== Rattus norvegicus Ryanodine receptor 1 (Ryr1) [F1LMY4] ==

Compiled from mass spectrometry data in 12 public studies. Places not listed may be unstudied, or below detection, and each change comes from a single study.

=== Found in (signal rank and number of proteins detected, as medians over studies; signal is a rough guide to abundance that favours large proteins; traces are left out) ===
plantaris muscle  rank 73 of 1100 (1 study)
gastrocnemius muscle  rank 50 of 400 (1 study)
tibialis anterior muscle  rank 88 of 640 (1 study)
muscle  rank 150 of 1400 (1 study)
skeletal muscle  rank 210 of 2600 (2 studies, 170 to 250)
spleen  rank 830 of 2600 (1 study)
lung  rank 1200 of 2700 (1 study)
cardiomyocytes  rank 1900 of 5500 (1 study)
cochlea  rank 1200 of 2000 (1 study)
right atrium  rank 2000 of 5700 (1 study)
right ventricle  rank 1900 of 5300 (1 study)
kidney  rank 2200 of 5100 (3 studies, 730 to 3100)
left atrium  rank 2300 of 5600 (1 study)
left ventricle  rank 2900 of 5400 (1 study)

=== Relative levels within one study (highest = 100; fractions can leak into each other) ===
skeletal muscle 100, lung 18, brain 17, spleen 15, down to testis 4
skeletal muscle 100, testis 8, kidney 4

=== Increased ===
membrane-enriched fraction of rat L6 myoblast cell line differentiated into myotubes; 1 day of differentiation vs undifferentiated myoblasts: 1.7× (n=3)
membrane-enriched fraction of rat L6 myoblast cell line differentiated into myotubes; 3 days of differentiation vs undifferentiated myoblasts: 2× (n=3)
membrane-enriched fraction of rat L6 myoblast cell line differentiated into myotubes; 7-day myotubes vs undifferentiated myoblasts: 3.4× (n=3)

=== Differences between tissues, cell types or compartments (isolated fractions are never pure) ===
Rattus norvegicus; kidney vs lung: 7.1× lower (n=8, technical repeats)
Rattus norvegicus; skeletal muscle vs liver, both fresh frozen: 9.6× higher (n=4)
Rattus norvegicus; leg muscle vs kidney: 22× higher (n=4)

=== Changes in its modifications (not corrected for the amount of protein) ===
S2840 phosphorylation (F1LMY4): differentiated rat L6 myotubes; hyperosmotic stress vs untreated: 3.1× higher (n=3)